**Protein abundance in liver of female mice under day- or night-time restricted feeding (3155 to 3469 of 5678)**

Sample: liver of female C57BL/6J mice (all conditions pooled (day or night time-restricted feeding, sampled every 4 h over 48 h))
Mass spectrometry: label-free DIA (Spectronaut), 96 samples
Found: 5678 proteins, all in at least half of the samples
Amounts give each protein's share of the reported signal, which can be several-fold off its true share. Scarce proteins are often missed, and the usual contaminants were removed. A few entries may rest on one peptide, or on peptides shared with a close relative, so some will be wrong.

3155. Protein LSM12 (Lsm12) — 5.2 ppm
3156. Vacuolar protein sorting-associated protein VTA1 homolog (Vta1) — 5.2 ppm
3157. Activating signal cointegrator 1 complex subunit 2 (Ascc2) — 5.2 ppm
3158. F-box only protein 3 (Fbxo3) — 5.2 ppm
3159. N-acetylglucosamine-6-phosphate deacetylase (Amdhd2) — 5.2 ppm
3160. Protein S100-A10 (S100a10) — 5.2 ppm
3161. Cytochrome P450 3A16 (Cyp3a16) — 5.2 ppm
3162. Golgi apparatus protein 1 (Glg1) — 5.2 ppm
3163. Protein 4.2 (Epb42) — 5.2 ppm
3164. Beta-catenin-like protein 1 (Ctnnbl1) — 5.2 ppm
3165. Methionine-R-sulfoxide reductase B1 (Msrb1) — 5.2 ppm
3166. Pre-mRNA 3'-end-processing factor FIP1 (Fip1l1) — 5.2 ppm
3167. Cyclin-dependent kinase 6 (Cdk6) — 5.2 ppm
3168. Sister chromatid cohesion protein PDS5 homolog A (Pds5a) — 5.2 ppm
3169. Sialoadhesin (Siglec1) — 5.2 ppm
3170. Tuftelin-interacting protein 11 (Tfip11) — 5.2 ppm
3171. N-alpha-acetyltransferase 10 (Naa10) — 5.2 ppm
3172. Exosome complex component RRP43 (Exosc8) — 5.2 ppm
3173. Mitochondrial import receptor subunit TOM34 (Tomm34) — 5.2 ppm
3174. Macrosialin (Cd68) — 5.2 ppm
3175. Guanylate cyclase soluble subunit beta-1 (Gucy1b1) — 5.1 ppm
3176. NAD kinase (Nadk) — 5.1 ppm
3177. Palmdelphin (Palmd) — 5.1 ppm
3178. Dual specificity phosphatase 28 (Dusp28) — 5.1 ppm
3179. Large ribosomal subunit protein mL49 (Mrpl49) — 5.1 ppm
3180. Cytosolic endo-beta-N-acetylglucosaminidase (Engase) — 5.1 ppm
3181. Ubiquitin-conjugating enzyme E2 G2 (Ube2g2) — 5.1 ppm
3182. Serine/threonine-protein phosphatase 2A 56 kDa regulatory subunit alpha isoform (Ppp2r5a) — 5.1 ppm
3183. NHS-like protein 3 (Nhsl3) — 5.1 ppm
3184. Rho guanine nucleotide exchange factor 7 (Arhgef7) — 5.1 ppm
3185. Actin-histidine N-methyltransferase (Setd3) — 5.1 ppm
3186. Proteasome activator complex subunit 3 (Psme3) — 5.1 ppm
3187. Endoplasmic reticulum-Golgi intermediate compartment protein 3 (Ergic3) — 5.1 ppm
3188. Very-long-chain (3R)-3-hydroxyacyl-CoA dehydratase 2 (Hacd2) — 5.1 ppm
3189. Myosin phosphatase Rho interacting protein (Mprip) — 5.1 ppm
3190. Calcium/calmodulin-dependent protein kinase type II subunit delta (Camk2d) — 5.1 ppm
3191. Eukaryotic translation initiation factor 1A, X-chromosomal (Eif1ax) — 5.1 ppm
3192. WASH complex subunit 1 (Washc1) — 5.1 ppm
3193. Protein YIF1B (Yif1b) — 5.1 ppm
3194. Tetraspanin-9 (Tspan9) — 5.1 ppm
3195. Disabled homolog 2 (Dab2) — 5 ppm
3196. Acyl-coenzyme A oxidase (Q8BW35) — 5 ppm
3197. Nondiscriminating glutamyl-tRNA synthetase EARS2, mitochondrial (Ears2) — 5 ppm
3198. Phosphatidylinositol 4-phosphate 3-kinase C2 domain-containing subunit alpha (Pik3c2a) — 5 ppm
3199. Coiled-coil domain-containing protein 93 (Ccdc93) — 5 ppm
3200. Probable gluconokinase (Idnk) — 5 ppm
3201. Transmembrane 9 superfamily member 1 (Tm9sf1) — 5 ppm
3202. RNA-binding protein Raly (Raly) — 5 ppm
3203. Integrin beta-2 (Itgb2) — 5 ppm
3204. Plastin-1 (Pls1) — 5 ppm
3205. Cytochrome P450 2C38 (Cyp2c38) — 5 ppm
3206. Small ribosomal subunit protein mS33 (Mrps33) — 5 ppm
3207. Cyclin-dependent kinase 5 (Cdk5) — 5 ppm
3208. GTP-binding protein 1 (Gtpbp1) — 5 ppm
3209. Protein cornichon homolog 4 (Cnih4) — 5 ppm
3210. Polypeptide N-acetylgalactosaminyltransferase 2 (Galnt2) — 5 ppm
3211. Mitochondrial import inner membrane translocase subunit Tim22 (Timm22) — 5 ppm
3212. Sickle tail protein (Skt) — 5 ppm
3213. Lathosterol oxidase (Sc5d) — 5 ppm
3214. Uridine phosphorylase 2 (Upp2) — 5 ppm
3215. Methyl-CpG-binding protein 2 (Mecp2) — 5 ppm
3216. Exocyst complex component 5 (Exoc5) — 4.9 ppm
3217. Striatin (Strn) — 4.9 ppm
3218. Large ribosomal subunit protein bL9m (Mrpl9) — 4.9 ppm
3219. Protein YIPF3 (Yipf3) — 4.9 ppm
3220. Thiosulfate sulfurtransferase/rhodanese-like domain-containing protein 3 (Tstd3) — 4.9 ppm
3221. Hepatic sodium/bile acid cotransporter (Slc10a1) — 4.9 ppm
3222. Zinc finger protein ZPR1 (Zpr1) — 4.9 ppm
3223. CD44 antigen (Cd44) — 4.9 ppm
3224. BAR/IMD domain-containing adapter protein 2-like 1 (Baiap2l1) — 4.9 ppm
3225. Protein unc-45 homolog A (Unc45a) — 4.9 ppm
3226. Hemoglobin subunit epsilon-Y2 (Hbb-y) — 4.9 ppm
3227. Protein phosphatase 1G (Ppm1g) — 4.9 ppm
3228. Symplekin (Sympk) — 4.9 ppm
3229. Ammonium transporter Rh type B (Rhbg) — 4.9 ppm
3230. Phosphatidylinositol 3-kinase regulatory subunit alpha (Pik3r1) — 4.9 ppm
3231. mRNA export factor (Rae1) — 4.9 ppm
3232. Thioredoxin domain-containing protein 15 (Txndc15) — 4.9 ppm
3233. Leukemia inhibitory factor receptor (Lifr) — 4.9 ppm
3234. Fatty acid-binding protein, intestinal (Fabp2) — 4.9 ppm
3235. Nuclear factor 1 B-type (Nfib) — 4.9 ppm
3236. STE20-like serine/threonine-protein kinase (Slk) — 4.8 ppm
3237. Lmo7 protein (Lmo7) — 4.8 ppm
3238. Phospholipid scramblase 1 (Plscr1) — 4.8 ppm
3239. Mitochondrial inner membrane protein Mpv17 (Mpv17) — 4.8 ppm
3240. Glucocorticoid receptor (Nr3c1) — 4.8 ppm
3241. Lysosomal thioesterase PPT2 (Ppt2) — 4.8 ppm
3242. SWI/SNF complex subunit SMARCC1 (Smarcc1) — 4.8 ppm
3243. Solute carrier family 2, facilitated glucose transporter member 9 (Slc2a9) — 4.8 ppm
3244. Serine/threonine-protein phosphatase 2A 55 kDa regulatory subunit B alpha isoform (Ppp2r2a) — 4.8 ppm
3245. DnaJ homolog subfamily C member 2 (Dnajc2) — 4.8 ppm
3246. Nischarin (Nisch) — 4.8 ppm
3247. WW domain-binding protein 11 (Wbp11) — 4.8 ppm
3248. Protein phosphatase Mn(2+)-dependent 1K (Ppm1k) — 4.8 ppm
3249. COMM domain-containing protein 9 (Commd9) — 4.8 ppm
3250. Acyl-coenzyme A thioesterase 9, mitochondrial (Acot9) — 4.8 ppm
3251. Transmembrane emp24 domain-containing protein 7 (Tmed7) — 4.8 ppm
3252. ATP-dependent RNA helicase DDX39A (Ddx39a) — 4.8 ppm
3253. COMM domain-containing protein 6 (Commd6) — 4.7 ppm
3254. UBX domain-containing protein 4 (Ubxn4) — 4.7 ppm
3255. WD repeat-containing protein 5 (Wdr5) — 4.7 ppm
3256. NEDD8-activating enzyme E1 regulatory subunit (Nae1) — 4.7 ppm
3257. ATP-dependent DNA/RNA helicase DHX36 (Dhx36) — 4.7 ppm
3258. Elastin (Eln) — 4.7 ppm
3259. Methylosome subunit pICln (Clns1a) — 4.7 ppm
3260. Phosphatidylserine synthase 1 (Ptdss1) — 4.7 ppm
3261. Transcription elongation factor, mitochondrial (Tefm) — 4.7 ppm
3262. Protein phosphatase 1F (Ppm1f) — 4.7 ppm
3263. Eukaryotic translation initiation factor 4E-binding protein 1 (Eif4ebp1) — 4.7 ppm
3264. Phosphatidylserine decarboxylase proenzyme, mitochondrial (Pisd) — 4.7 ppm
3265. Ubiquinone biosynthesis protein COQ4 homolog, mitochondrial (Coq4) — 4.7 ppm
3266. E3 ubiquitin-protein ligase ARIH1 (Arih1) — 4.7 ppm
3267. Splicing factor 3A subunit 2 (Sf3a2) — 4.7 ppm
3268. ATP synthase subunit s, mitochondrial (Dmac2l) — 4.7 ppm
3269. Ribosomal protein eL22-like 1 (Rpl22l1) — 4.7 ppm
3270. Sushi domain-containing protein 2 (Susd2) — 4.7 ppm
3271. Alpha-1-acid glycoprotein 1 (Orm1) — 4.7 ppm
3272. RNA demethylase ALKBH5 (Alkbh5) — 4.7 ppm
3273. Large ribosomal subunit protein mL55 (Mrpl55) — 4.7 ppm
3274. Pigment epithelium-derived factor (Serpinf1) — 4.7 ppm
3275. E3 ubiquitin-protein ligase HERC2 (Herc2) — 4.7 ppm
3276. 5'-3' exonuclease PLD3 (Pld3) — 4.6 ppm
3277. CDKN2A-interacting protein (Cdkn2aip) — 4.6 ppm
3278. DnaJ homolog subfamily B member 1 (Dnajb1) — 4.6 ppm
3279. Transmembrane protein 120A (Tmem120a) — 4.6 ppm
3280. Glucosidase, alpha; neutral C (Ganc) — 4.6 ppm
3281. Hsp70-binding protein 1 (Hspbp1) — 4.6 ppm
3282. Stimulated by retinoic acid gene 6 protein-like (Stra6l) — 4.6 ppm
3283. MOB kinase activator 1B (Mob1b/Mob1a) — 4.6 ppm
3284. Serine/arginine-rich splicing factor 10 (Srsf10) — 4.6 ppm
3285. X-ray repair cross-complementing protein 6 (Xrcc6) — 4.6 ppm
3286. Uncharacterized protein C6orf132 homolog (Q91Z58) — 4.6 ppm
3287. Toll-interacting protein (Tollip) — 4.6 ppm
3288. Asparaginyl-tRNA synthetase (Nars2) — 4.6 ppm
3289. RUN and FYVE domain-containing protein 1 (Rufy1) — 4.6 ppm
3290. Regulatory-associated protein of mTOR (Rptor) — 4.6 ppm
3291. 2-Hydroxyacid oxidase 2 (Hao2) — 4.6 ppm
3292. Phospholipid transfer protein C2CD2L (C2cd2l) — 4.6 ppm
3293. Sucrase-isomaltase, intestinal (Mgam) — 4.6 ppm
3294. Protein canopy homolog 3 (Cnpy3) — 4.6 ppm
3295. Protein-lysine N-trimethyltransferase SMYD5 (Smyd5) — 4.6 ppm
3296. Peptidyl-prolyl cis-trans isomerase (Ppih) — 4.6 ppm
3297. Dip2c protein (Dip2c) — 4.6 ppm
3298. Inositol-3-phosphate synthase 1 (Isyna1) — 4.6 ppm
3299. Peroxisomal leader peptide-processing protease (Tysnd1) — 4.5 ppm
3300. Myosin-11 (Myh11) — 4.5 ppm
3301. Autophagy protein 5 (Atg5) — 4.5 ppm
3302. Bone marrow stromal antigen 2 (Bst2) — 4.5 ppm
3303. Probable cytosolic iron-sulfur protein assembly protein CIAO1 (Ciao1) — 4.5 ppm
3304. Autophagy-related protein 2 homolog A (Atg2a) — 4.5 ppm
3305. Heat shock 70 kDa protein 14 (Hspa14) — 4.5 ppm
3306. 1-phosphatidylinositol 4,5-bisphosphate phosphodiesterase beta-3 (Plcb3) — 4.5 ppm
3307. NADH-ubiquinone oxidoreductase chain 5 (Mtnd5) — 4.5 ppm
3308. Palmitoyltransferase ZDHHC5 (Zdhhc5) — 4.5 ppm
3309. Cleavage stimulation factor subunit 3 (Cstf3) — 4.5 ppm
3310. TIP41-like protein (Tiprl) — 4.5 ppm
3311. Plasmalemma vesicle-associated protein (Plvap) — 4.5 ppm
3312. Igk protein (Igkv10-96) — 4.5 ppm
3313. Conserved oligomeric Golgi complex subunit 1 (Cog1) — 4.5 ppm
3314. Golgi resident protein GCP60 (Acbd3) — 4.5 ppm
3315. Exocyst complex component 7 (Exoc7) — 4.5 ppm
3316. Pituitary tumor-transforming gene 1 protein-interacting protein (Pttg1ip) — 4.5 ppm
3317. CLIP-associating protein 2 (Clasp2) — 4.5 ppm
3318. Integrator complex subunit 3 (Ints3) — 4.5 ppm
3319. GATOR2 complex protein MIOS (Mios) — 4.4 ppm
3320. 85/88 kDa calcium-independent phospholipase A2 (Pla2g6) — 4.4 ppm
3321. RNA-binding protein 25 (Rbm25) — 4.4 ppm
3322. Serine/threonine-protein kinase Nek7 (Nek7) — 4.4 ppm
3323. Hamartin (Tsc1) — 4.4 ppm
3324. Thioredoxin domain-containing protein 9 (Txndc9) — 4.4 ppm
3325. Myeloid-associated differentiation marker (Myadm) — 4.4 ppm
3326. Small ribosomal subunit protein mS25 (Mrps25) — 4.4 ppm
3327. Cap-specific mRNA (nucleoside-2'-O-)-methyltransferase 1 (Cmtr1) — 4.4 ppm
3328. Lipid scramblase CLPTM1L (Clptm1l) — 4.4 ppm
3329. Store-operated calcium entry-associated regulatory factor (Saraf) — 4.4 ppm
3330. Chloride channel CLIC-like protein 1 (Clcc1) — 4.4 ppm
3331. Rab proteins geranylgeranyltransferase component A 1 (Chm) — 4.4 ppm
3332. Zinc finger CCCH domain-containing protein 15 (Zc3h15) — 4.4 ppm
3333. Phosphatidylinositol 5-phosphate 4-kinase type-2 gamma (Pip4k2c) — 4.4 ppm
3334. RING finger protein 214 (Rnf214) — 4.4 ppm
3335. Deoxyuridine 5'-triphosphate nucleotidohydrolase (Dut) — 4.4 ppm
3336. Cytoplasmic dynein 1 light intermediate chain 2 (Dync1li2) — 4.4 ppm
3337. ERO1-like protein beta (Ero1b) — 4.4 ppm
3338. Transmembrane protease serine 6 (Tmprss6) — 4.3 ppm
3339. DnaJ homolog subfamily B member 12 (Dnajb12) — 4.3 ppm
3340. BCAS3 microtubule associated cell migration factor (Bcas3) — 4.3 ppm
3341. Microtubule-associated protein 7 (Map7) — 4.3 ppm
3342. Hepatocyte nuclear factor 4-alpha (Hnf4a) — 4.3 ppm
3343. Serine/threonine-protein kinase Nek9 (Nek9) — 4.3 ppm
3344. Vacuole membrane protein 1 (Vmp1) — 4.3 ppm
3345. Exopolyphosphatase PRUNE1 (Prune1) — 4.3 ppm
3346. Phosphodiesterase (Gm45837) — 4.3 ppm
3347. Protein phosphatase 1 regulatory subunit 12A (Ppp1r12a) — 4.3 ppm
3348. Signal recognition particle 14 kDa protein (Srp14) — 4.3 ppm
3349. Ras GTPase-activating protein 1 (Rasa1) — 4.3 ppm
3350. Small nuclear ribonucleoprotein G (Snrpg) — 4.3 ppm
3351. Glycogen synthase kinase-3 beta (Gsk3b) — 4.3 ppm
3352. Transmembrane protein 43 (Tmem43) — 4.3 ppm
3353. Protein Noxp20 (Fam114a1) — 4.3 ppm
3354. Cathepsin O (Ctso) — 4.3 ppm
3355. Pinin (Pnn) — 4.3 ppm
3356. Guanine nucleotide-binding protein-like 1 (Gnl1) — 4.3 ppm
3357. Nucleoporin NUP35 (Nup35) — 4.3 ppm
3358. Large ribosomal subunit protein mL44 (Mrpl44) — 4.3 ppm
3359. Trafficking protein particle complex subunit 1 (Trappc1) — 4.3 ppm
3360. U4/U6 small nuclear ribonucleoprotein Prp3 (Prpf3) — 4.3 ppm
3361. Leucyl-cystinyl aminopeptidase (Lnpep) — 4.3 ppm
3362. Ribosomal protein S6 kinase alpha-1 (Rps6ka1) — 4.3 ppm
3363. Transformation/transcription domain-associated protein (Trrap) — 4.3 ppm
3364. Translation machinery-associated protein 7 (Tma7) — 4.3 ppm
3365. Activated RNA polymerase II transcriptional coactivator p15 (Sub1) — 4.3 ppm
3366. Metal cation symporter ZIP14 (Slc39a14) — 4.3 ppm
3367. ORM1-like protein 2 (Ormdl2) — 4.3 ppm
3368. Large ribosomal subunit protein bL27m (Mrpl27) — 4.3 ppm
3369. THO complex subunit 1 (Thoc1) — 4.2 ppm
3370. Platelet factor 4 (Pf4) — 4.2 ppm
3371. Small ribosomal subunit protein uS14m (Mrps14) — 4.2 ppm
3372. Four and a half LIM domains protein 1 (Fhl1) — 4.2 ppm
3373. Uroporphyrinogen-III synthase (Uros) — 4.2 ppm
3374. Protein DOP1B (Dop1b) — 4.2 ppm
3375. Epididymis-specific alpha-mannosidase (Man2b2) — 4.2 ppm
3376. Septin-4 (Septin4) — 4.2 ppm
3377. Atypical kinase COQ8B, mitochondrial (Coq8b) — 4.2 ppm
3378. E3 ubiquitin-protein ligase RNF123 (Rnf123) — 4.2 ppm
3379. SWI/SNF-related matrix-associated actin-dependent regulator of chromatin subfamily A member 2 (Smarca2) — 4.2 ppm
3380. Small ribosomal subunit protein mS35 (Mrps35) — 4.2 ppm
3381. Holocytochrome c-type synthase (Hccs) — 4.2 ppm
3382. Coagulation factor IX (F9) — 4.2 ppm
3383. Vitamin K-dependent protein C (Proc) — 4.2 ppm
3384. A-kinase anchor protein 13 (Akap13) — 4.2 ppm
3385. Isoaspartyl peptidase/L-asparaginase (Asrgl1) — 4.2 ppm
3386. Nck-associated protein 1-like (Nckap1l) — 4.2 ppm
3387. Spartin (Spart) — 4.2 ppm
3388. Oxysterol-binding protein-related protein 11 (Osbpl11) — 4.2 ppm
3389. Huntingtin-interacting protein 1 (Hip1) — 4.2 ppm
3390. Rap guanine nucleotide exchange factor 4 (Rapgef4) — 4.2 ppm
3391. Geranylgeranyl transferase type-1 subunit beta (Pggt1b) — 4.2 ppm
3392. Vacuolar protein sorting-associated protein 18 homolog (Vps18) — 4.2 ppm
3393. Ragulator complex protein LAMTOR5 (Lamtor5) — 4.2 ppm
3394. E3 ubiquitin-protein ligase RBX1 (Rbx1) — 4.1 ppm
3395. DnaJ homolog subfamily C member 8 (Dnajc8) — 4.1 ppm
3396. Vacuolar protein sorting-associated protein 16 homolog (Vps16) — 4.1 ppm
3397. Aldose reductase-related protein 2 (Akr1b8) — 4.1 ppm
3398. Protein ABHD15 (Abhd15) — 4.1 ppm
3399. Threonine--tRNA ligase 2, cytoplasmic (Tars3) — 4.1 ppm
3400. Bifunctional heparan sulfate N-deacetylase/N-sulfotransferase 1 (Ndst1) — 4.1 ppm
3401. SAFB-like transcription modulator (Sltm) — 4.1 ppm
3402. Ribokinase (Rbks) — 4.1 ppm
3403. RNA-binding protein 3 (Rbm3) — 4.1 ppm
3404. Zinc finger protein 638 (Znf638) — 4.1 ppm
3405. FAD-dependent oxidoreductase domain-containing protein 1 (Foxred1) — 4.1 ppm
3406. Protein sel-1 homolog 1 (Sel1l) — 4.1 ppm
3407. THO complex subunit 2 (Thoc2) — 4.1 ppm
3408. RUS family member 1 (Rusf1) — 4.1 ppm
3409. N-acetylated-alpha-linked acidic dipeptidase 2 (Naalad2) — 4.1 ppm
3410. Elongator complex protein 2 (Elp2) — 4.1 ppm
3411. Scavenger receptor cysteine-rich type 1 protein M130 (Cd163) — 4.1 ppm
3412. Type II inositol 1,4,5-trisphosphate 5-phosphatase (Inpp5b) — 4.1 ppm
3413. Nucleoporin NUP188 (Nup188) — 4.1 ppm
3414. Arpin (Arpin) — 4.1 ppm
3415. LETM1 domain-containing protein 1 (Letmd1) — 4.1 ppm
3416. RAB11-binding protein RELCH (Relch) — 4.1 ppm
3417. Guanine nucleotide exchange factor VAV2 (Vav2) — 4.1 ppm
3418. Nuclear receptor corepressor 1 (Ncor1) — 4.1 ppm
3419. NADH dehydrogenase [ubiquinone] 1 alpha subcomplex subunit 1 (Ndufa1) — 4.1 ppm
3420. Epimerase family protein SDR39U1 (Sdr39u1) — 4.1 ppm
3421. Peroxisomal biogenesis factor 3 (Pex3) — 4 ppm
3422. Pentatricopeptide repeat-containing protein 2, mitochondrial (Ptcd2) — 4 ppm
3423. Protein ELYS (Ahctf1) — 4 ppm
3424. Exosome complex component 10 (Exosc10) — 4 ppm
3425. SHC-transforming protein 1 (Shc1) — 4 ppm
3426. Golgin subfamily A member 5 (Golga5) — 4 ppm
3427. Deoxyribonuclease TATDN1 (Tatdn1) — 4 ppm
3428. Protein OS-9 (Os9) — 4 ppm
3429. p21-activated protein kinase-interacting protein 1 (Pak1ip1) — 4 ppm
3430. Dol-P-Glc:Glc(2)Man(9)GlcNAc(2)-PP-Dol alpha-1,2-glucosyltransferase (Alg10b) — 4 ppm
3431. Septin-10 (Septin10) — 4 ppm
3432. Serine/threonine-protein phosphatase 2A 56 kDa regulatory subunit epsilon isoform (Ppp2r5e) — 4 ppm
3433. Conserved oligomeric Golgi complex subunit 4 (Cog4) — 4 ppm
3434. AT-rich interactive domain-containing protein 1A (Arid1a) — 4 ppm
3435. Myosin, light chain 12A, regulatory, non-sarcomeric (Myl12a) — 4 ppm
3436. Fascin (Fscn1) — 4 ppm
3437. Focadhesin (Focad) — 4 ppm
3438. Cytokine-like nuclear factor N-PAC (Glyr1) — 4 ppm
3439. Syntaxin-17 (Stx17) — 4 ppm
3440. Nucleotide sugar transporter SLC35D1 (Slc35d1) — 4 ppm
3441. Protein archease (Zbtb8os) — 4 ppm
3442. OCIA domain-containing protein 2 (Ociad2) — 4 ppm
3443. Voltage-gated monoatomic cation channel TMEM109 (Tmem109) — 4 ppm
3444. Guanylate-binding protein 9 (Gbp9) — 4 ppm
3445. Protein FAM3C (Fam3c) — 4 ppm
3446. Prostamide/prostaglandin F synthase (Prxl2b) — 4 ppm
3447. Dehydrogenase/reductase SDR family member 6 (Bdh2) — 4 ppm
3448. Protein disulfide-isomerase TMX3 (Tmx3) — 4 ppm
3449. Cytochrome P450 26A1 (Cyp26a1) — 4 ppm
3450. DCC-interacting protein 13-alpha (Appl1) — 4 ppm
3451. A0A0R4J0N5 — 3.9 ppm
3452. RUN and FYVE domain containing 3 (Rufy3) — 3.9 ppm
3453. Autophagy-related protein 9A (Atg9a) — 3.9 ppm
3454. Choline transporter-like protein 1 (Slc44a1) — 3.9 ppm
3455. BAG family molecular chaperone regulator 5 (Bag5) — 3.9 ppm
3456. Large ribosomal subunit protein bL34m (Mrpl34) — 3.9 ppm
3457. Phosphatidylinositide phosphatase SAC2 (Inpp5f) — 3.9 ppm
3458. Gem-associated protein 5 (Gemin5) — 3.9 ppm
3459. Complement component C8 beta chain (C8b) — 3.9 ppm
3460. Tyrosine-protein kinase BTK (Btk) — 3.9 ppm
3461. Dihydroorotate dehydrogenase (quinone), mitochondrial (Dhodh) — 3.9 ppm
3462. Activating signal cointegrator 1 (Trip4) — 3.9 ppm
3463. RNA-binding protein 8A (Rbm8a) — 3.9 ppm
3464. Signal peptidase complex catalytic subunit SEC11C (Sec11c) — 3.9 ppm
3465. CMP-N-acetylneuraminate-beta-galactosamide-alpha-2,3-sialyltransferase 1 (St3gal1) — 3.9 ppm
3466. Receptor-type tyrosine-protein phosphatase kappa (Ptprk) — 3.9 ppm
3467. Paladin (Pald1) — 3.9 ppm
3468. Cytoskeleton-associated protein 4 (Ckap4) — 3.9 ppm
3469. Hepatocyte growth factor receptor (Met) — 3.9 ppm